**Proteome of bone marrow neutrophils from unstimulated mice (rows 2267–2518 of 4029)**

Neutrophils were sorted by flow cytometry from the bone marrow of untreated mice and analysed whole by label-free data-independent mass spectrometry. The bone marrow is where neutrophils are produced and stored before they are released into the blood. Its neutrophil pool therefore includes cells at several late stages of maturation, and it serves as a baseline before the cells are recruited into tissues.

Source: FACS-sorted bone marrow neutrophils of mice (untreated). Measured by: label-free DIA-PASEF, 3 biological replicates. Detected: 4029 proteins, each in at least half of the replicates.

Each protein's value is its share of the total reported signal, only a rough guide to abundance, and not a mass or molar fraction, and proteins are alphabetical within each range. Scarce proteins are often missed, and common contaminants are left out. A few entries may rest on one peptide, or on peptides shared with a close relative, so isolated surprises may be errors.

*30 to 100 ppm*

| Gene | Name |
| --- | --- |
| A1bg | Alpha-1B-glycoprotein |
| Aak1 | AP2-associated protein kinase 1 |
| Abcb10 | ATP-binding cassette sub-family B member 10, mitochondrial |
| Abcf1 | ATP-binding cassette sub-family F member 1 |
| Acaca | Acetyl-CoA carboxylase 1 |
| Aco1 | Cytoplasmic aconitate hydratase |
| Acsl6 | Long-chain-fatty-acid--CoA ligase 6 |
| Adamts16 | A disintegrin and metalloproteinase with thrombospondin motifs 16 |
| Ago2 | Protein argonaute-2 |
| Aimp2 | Aminoacyl tRNA synthase complex-interacting multifunctional protein 2 |
| Alad | Delta-aminolevulinic acid dehydratase |
| Ankrd22 | Ankyrin repeat domain-containing protein 22 |
| Ap1s2 | AP-1 complex subunit sigma-2 |
| Ap3d1 | AP-3 complex subunit delta-1 |
| Ap3m1 | AP-3 complex subunit mu-1 |
| Appl1 | DCC-interacting protein 13-alpha |
| Arfip1 | Arfaptin-1 |
| Arl2 | ADP-ribosylation factor-like protein 2 |
| Armc8 | Armadillo repeat-containing protein 8 |
| Arpc1a | Actin-related protein 2/3 complex subunit 1A |
| Asph | Aspartyl/asparaginyl beta-hydroxylase |
| Asrgl1 | Isoaspartyl peptidase/L-asparaginase |
| Atp2b1 | Plasma membrane calcium-transporting ATPase 1 |
| B3GNT2 | N-acetyllactosaminide beta-1,3-N-acetylglucosaminyltransferase 2 |
| Babam2 | BRISC and BRCA1-A complex member 2 |
| Bag6 | Large proline-rich protein BAG6 |
| Bak1 | Bcl-2 homologous antagonist/killer |
| Baz1a | Bromodomain adjacent to zinc finger domain protein 1A |
| Bphl | Serine hydrolase BPHL |
| Brd7 | Bromodomain-containing protein 7 |
| Btk | Tyrosine-protein kinase BTK |
| Cat | Catalase |
| Cavin2 | Caveolae-associated protein 2 |
| Cd2bp2 | CD2 antigen cytoplasmic tail-binding protein 2 |
| Cd84 | SLAM family member 5 |
| Cdipt | CDP-diacylglycerol--inositol 3-phosphatidyltransferase |
| Cdk1 | Cyclin-dependent kinase 1 |
| Cdkn2b | Cyclin-dependent kinase 4 inhibitor B |
| Cdkn2d | Cyclin-dependent kinase 4 inhibitor D |
| Cep128 | Centrosomal protein of 128 kDa |
| Cfl2 | Cofilin-2 |
| Chmp1b1 | Charged multivesicular body protein 1B1 |
| Clca1 | Calcium-activated chloride channel regulator 1 |
| Cnih4 | Protein cornichon homolog 4 |
| Comt | Catechol O-methyltransferase |
| Cops5 | COP9 signalosome complex subunit 5 |
| Cops8 | COP9 signalosome complex subunit 8 |
| Cpox | Oxygen-dependent coproporphyrinogen-III oxidase, mitochondrial |
| Cpsf2 | Cleavage and polyadenylation specificity factor subunit 2 |
| Cpsf4 | Cleavage and polyadenylation specificity factor subunit 4 |
| Cpsf7 | Cleavage and polyadenylation specificity factor subunit 7 |
| Cpt2 | Carnitine O-palmitoyltransferase 2, mitochondrial |
| Crnkl1 | Crooked neck-like protein 1 |
| Csnk1a1 | Casein kinase I isoform alpha |
| Csnk2a2 | Casein kinase II subunit alpha' |
| Ctdspl2 | CTD small phosphatase-like protein 2 |
| Cyth1 | Cytohesin-1 |
| Dctn6 | Dynactin subunit 6 |
| Ddi2 | Protein DDI1 homolog 2 |
| Dennd10 | DENN domain-containing protein 10 |
| Derl2 | Derlin-2 |
| Dgkz | Diacylglycerol kinase zeta |
| Dguok | Deoxyguanosine kinase, mitochondrial |
| Dlgap4 | Disks large-associated protein 4 |
| Dpf2 | Zinc finger protein ubi-d4 |
| Dpysl2 | Dihydropyrimidinase-related protein 2 |
| Dut | Deoxyuridine 5'-triphosphate nucleotidohydrolase |
| Dynlt1 | Dynein light chain Tctex-type 1 |
| Ehbp1l1 | EH domain-binding protein 1-like protein 1 |
| Eif2ak2 | Interferon-induced, double-stranded RNA-activated protein kinase |
| Eif4g2 | Eukaryotic translation initiation factor 4 gamma 2 |
| Eif5b | Eukaryotic translation initiation factor 5B |
| Emc8 | ER membrane protein complex subunit 8 |
| Eml4 | Echinoderm microtubule-associated protein-like 4 |
| Erg | Transcriptional regulator ERG |
| Etfdh | Electron transfer flavoprotein-ubiquinone oxidoreductase, mitochondrial |
| FAM120A | Constitutive coactivator of PPAR-gamma-like protein 1 |
| Farsa | Phenylalanine--tRNA ligase alpha subunit |
| Fastkd1 | FAST kinase domain-containing protein 1, mitochondrial |
| Fgd4 | FYVE, RhoGEF and PH domain-containing protein 4 |
| Foxk1 | Forkhead box protein K1 |
| Fxyd5 | FXYD domain-containing ion transport regulator 5 |
| G3bp2 | Ras GTPase-activating protein-binding protein 2 |
| Gabpa | GA-binding protein alpha chain |
| Gatd3 | Glutamine amidotransferase-like class 1 domain-containing protein 3, mitochondrial |
| Gbp5 | Guanylate-binding protein 5 |
| Get4 | Golgi to ER traffic protein 4 homolog |
| Gga1 | ADP-ribosylation factor-binding protein GGA1 |
| Gk | Glycerol kinase |
| Gpalpp1 | GPALPP motifs-containing protein 1 |
| Gpatch11 | G patch domain-containing protein 11 |
| Gpcpd1 | Glycerophosphocholine phosphodiesterase GPCPD1 |
| Gsk3b | Glycogen synthase kinase-3 beta |
| H2ac20/Hist2h2aa1 | Histone H2A type 2-C |
| Hacd4 | Very-long-chain (3R)-3-hydroxyacyl-CoA dehydratase 4 |
| Hccs | Holocytochrome c-type synthase |
| Hdc | Histidine decarboxylase |
| Hectd1 | E3 ubiquitin-protein ligase HECTD1 |
| Hsd17b8 | (3R)-3-hydroxyacyl-CoA dehydrogenase |
| Hspa1l | Heat shock 70 kDa protein 1-like |
| Htatsf1 | 17S U2 SnRNP complex component HTATSF1 |
| Iah1 | Isoamyl acetate-hydrolyzing esterase 1 homolog |
| Ifi35 | Interferon-induced 35 kDa protein homolog |
| Ighg2b | Immunoglobulin heavy constant gamma 2B |
| Inhba | Inhibin beta A chain |
| Irgm1 | Immunity-related GTPase family M protein 1 |
| Kdsr | 3-ketodihydrosphingosine reductase |
| Kiaa2013 | Uncharacterized protein KIAA2013 |
| Klc1 | Kinesin light chain 1 |
| Limk2 | LIM domain kinase 2 |
| Lmtk2 | Serine/threonine-protein kinase LMTK2 |
| Lrrc47 | Leucine-rich repeat-containing protein 47 |
| Lsm12 | Protein LSM12 |
| Lsm6 | U6 snRNA-associated Sm-like protein LSm6 |
| Mapkapk5 | MAP kinase-activated protein kinase 5 |
| Mlkl | Mixed lineage kinase domain-like protein |
| Mocos | Molybdenum cofactor sulfurase |
| Mrpl37 | Large ribosomal subunit protein mL37 |
| Msh6 | DNA mismatch repair protein Msh6 |
| Myd88 | Myeloid differentiation primary response protein MyD88 |
| Myl11 | Myosin regulatory light chain 11 |
| Naa15 | N-alpha-acetyltransferase 15, NatA auxiliary subunit |
| Naaa | N-acylethanolamine-hydrolyzing acid amidase |
| Nadk2 | NAD kinase 2, mitochondrial |
| Ncapd2 | Condensin complex subunit 1 |
| Ncoa5 | Nuclear receptor coactivator 5 |
| Ndufa9 | NADH dehydrogenase [ubiquinone] 1 alpha subcomplex subunit 9, mitochondrial |
| Nedd4 | E3 ubiquitin-protein ligase NEDD4 |
| Nherf2 | Na(+)/H(+) exchange regulatory cofactor NHE-RF2 |
| Niban2 | Protein Niban 2 |
| Nit1 | Deaminated glutathione amidase |
| Npc1 | NPC intracellular cholesterol transporter 1 |
| Nrbp1 | Nuclear receptor-binding protein |
| Nrdc | Nardilysin |
| Nrf1 | Nuclear respiratory factor 1 |
| Numbl | Numb-like protein |
| Nup160 | Nuclear pore complex protein Nup160 |
| Oat | Ornithine aminotransferase, mitochondrial |
| Osbp | Oxysterol-binding protein 1 |
| Osbpl8 | Oxysterol-binding protein-related protein 8 |
| Pbxip1 | Pre-B-cell leukemia transcription factor-interacting protein 1 |
| Pdk3 | [Pyruvate dehydrogenase (acetyl-transferring)] kinase isozyme 3, mitochondrial |
| Pdxdc1 | Pyridoxal-dependent decarboxylase domain-containing protein 1 |
| Picalm | Phosphatidylinositol-binding clathrin assembly protein |
| Pigk | GPI-anchor transamidase |
| Pigs | GPI-anchor transamidase component PIGS |
| Pigu | GPI-anchor transamidase component PIGU |
| Pik3cg | Phosphatidylinositol 4,5-bisphosphate 3-kinase catalytic subunit gamma isoform |
| Pik3r1 | Phosphatidylinositol 3-kinase regulatory subunit alpha |
| Pilrb2 | Paired immunoglobulin-like type 2 receptor beta-2 |
| Pip4k2a | Phosphatidylinositol 5-phosphate 4-kinase type-2 alpha |
| Pitpnm1 | Membrane-associated phosphatidylinositol transfer protein 1 |
| Plekha2 | Pleckstrin homology domain-containing family A member 2 |
| Plekhf2 | Pleckstrin homology domain-containing family F member 2 |
| Plxnc1 | Plexin-C1 |
| Pmpca | Mitochondrial-processing peptidase subunit alpha |
| Polr2d | DNA-directed RNA polymerase II subunit RPB4 |
| Polr2g | DNA-directed RNA polymerase II subunit RPB7 |
| Pon2 | Serum paraoxonase/arylesterase 2 |
| Postn | Periostin |
| Ppil4 | Peptidyl-prolyl cis-trans isomerase-like 4 |
| Ppm1b | Protein phosphatase 1B |
| Ppm1f | Protein phosphatase 1F |
| Ppox | Protoporphyrinogen oxidase |
| Ppp1r12c | Protein phosphatase 1 regulatory subunit 12C |
| Ppp5c | Serine/threonine-protein phosphatase 5 |
| Praf2 | PRA1 family protein 2 |
| Prelp | Prolargin |
| Prkar2a | cAMP-dependent protein kinase type II-alpha regulatory subunit |
| Prpf38a | Pre-mRNA-splicing factor 38A |
| Prune1 | Exopolyphosphatase PRUNE1 |
| Psmd13 | 26S proteasome non-ATPase regulatory subunit 13 |
| Psmf1 | Proteasome inhibitor PI31 subunit |
| Pygb | Glycogen phosphorylase, brain form |
| Q91V76 | Ester hydrolase C11orf54 homolog |
| Rab3gap2 | Rab3 GTPase-activating protein non-catalytic subunit |
| Ranbp9 | Ran-binding protein 9 |
| Rap1gds1 | Rap1 GTPase-GDP dissociation stimulator 1 |
| Rbm5 | RNA-binding protein 5 |
| Rcn3 | Reticulocalbin-3 |
| Rcor1 | REST corepressor 1 |
| Rdh14 | Retinol dehydrogenase 14 |
| Reep5 | Receptor expression-enhancing protein 5 |
| Rfc2 | Replication factor C subunit 2 |
| Rheb | GTP-binding protein Rheb |
| Rhot1 | Mitochondrial Rho GTPase 1 |
| Ric8a | Chaperone Ric-8A |
| Rigi | Antiviral innate immune response receptor RIG-I |
| Rnasel | 2-5A-dependent ribonuclease |
| Rnf7 | RING-box protein 2 |
| Rpa1 | Replication protein A 70 kDa DNA-binding subunit |
| Rpl28 | Large ribosomal subunit protein eL28 |
| Rpl37a | Large ribosomal subunit protein eL43 |
| RtcA | RNA 3'-terminal phosphate cyclase |
| Rtf1 | RNA polymerase-associated protein RTF1 homolog |
| Sap18 | Histone deacetylase complex subunit SAP18 |
| Sec23b | Protein transport protein Sec23B |
| Seh1l | Nucleoporin SEH1 |
| Selenot | Thioredoxin reductase-like selenoprotein T |
| Serpina1b | Alpha-1-antitrypsin 1-2 |
| Setd3 | Actin-histidine N-methyltransferase |
| Sfn | 14-3-3 protein sigma |
| Shc1 | SHC-transforming protein 1 |
| Shoc2 | Leucine-rich repeat protein SHOC-2 |
| Sirt7 | NAD-dependent protein deacetylase sirtuin-7 |
| Slc12a6 | Solute carrier family 12 member 6 |
| Slc35e1 | Solute carrier family 35 member E1 |
| Slc4a1 | Band 3 anion transport protein |
| Snf8 | Vacuolar-sorting protein SNF8 |
| Sptlc1 | Serine palmitoyltransferase 1 |
| Stard5 | StAR-related lipid transfer protein 5 |
| Stat2 | Signal transducer and activator of transcription 2 |
| Stx6 | Syntaxin-6 |
| Stxbp3 | Syntaxin-binding protein 3 |
| Swap70 | Switch-associated protein 70 |
| Sympk | Symplekin |
| Taf12 | Transcription initiation factor TFIID subunit 12 |
| Tbc1d10c | Carabin |
| Tbk1 | Serine/threonine-protein kinase TBK1 |
| Themis2 | Protein THEMIS2 |
| Thoc1 | THO complex subunit 1 |
| Thoc6 | THO complex subunit 6 homolog |
| Tkfc | Triokinase/FMN cyclase |
| Tm6sf1 | Transmembrane 6 superfamily member 1 |
| Tm7sf3 | Transmembrane 7 superfamily member 3 |
| Tm9sf1 | Transmembrane 9 superfamily member 1 |
| Tmed4 | Transmembrane emp24 domain-containing protein 4 |
| Tpp1 | Tripeptidyl-peptidase 1 |
| Traf3ip3 | TRAF3-interacting JNK-activating modulator |
| Traf7 | E3 ubiquitin-protein ligase TRAF7 |
| Trappc5 | Trafficking protein particle complex subunit 5 |
| Trim12a | Tripartite motif-containing protein 12A |
| Tsn | Translin |
| Tuba8 | Tubulin alpha-8 chain |
| Uba1y | Ubiquitin-like modifier-activating enzyme 1 Y |
| Ubap2l | Ubiquitin-associated protein 2-like |
| Ubl5 | Ubiquitin-like protein 5 |
| Ubp1 | Upstream-binding protein 1 |
| Umps | Uridine 5'-monophosphate synthase |
| Unc45a | Protein unc-45 homolog A |
| Upf2 | Regulator of nonsense transcripts 2 |
| Usp39 | Ubiquitin carboxyl-terminal hydrolase 39 |
| Usp47 | Ubiquitin carboxyl-terminal hydrolase 47 |
| Vac14 | Protein VAC14 homolog |
| Vamp7 | Vesicle-associated membrane protein 7 |
| Washc1 | WASH complex subunit 1 |
| Wdfy4 | WD repeat- and FYVE domain-containing protein 4 |
| Wdr48 | WD repeat-containing protein 48 |
| Wnk1 | Serine/threonine-protein kinase WNK1 |
| Xpo7 | Exportin-7 |
| Yipf5 | Protein YIPF5 |
| Ythdf1 | YTH domain-containing family protein 1 |